== Staphylococcus aureus Putative surface anchored protein (SAUSA300_2581) ==

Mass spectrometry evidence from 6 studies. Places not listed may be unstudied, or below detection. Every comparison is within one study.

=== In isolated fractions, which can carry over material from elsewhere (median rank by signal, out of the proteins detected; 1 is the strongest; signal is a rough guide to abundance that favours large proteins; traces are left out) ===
- cultured cells, cell surface | no. 18 of 560 (1 study)
- cultured cells, culture medium | no. 150 of 950 (2 studies, 120 to 170)

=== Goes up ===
- 6 µM L15 (5 h) vs DMSO — Staphylococcus aureus USA300 Lac (JE2) cells — 4.1-fold (n=4)
- 6 h vs 3 h of growth — secreted proteins from Staphylococcus aureus USA300 LAC cultures grown in TSB — 1.8-fold (n=4)
- cefazolin (16 µg/mL) vs untreated — Staphylococcus aureus USA300 JE2 cultures in BHI broth — 2-fold (n=3)
- growth in milk vs growth on BHI — Staphylococcus aureus JE2 (MRSA) cultures grown on agar — 3.4-fold (n=5)
- growth in milk vs growth on bovine serum — Staphylococcus aureus JE2 (MRSA) cultures grown on agar — 120-fold (n=5)

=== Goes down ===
- growth on bovine serum vs growth on BHI — Staphylococcus aureus JE2 (MRSA) cultures grown on agar — 31-fold (n=5)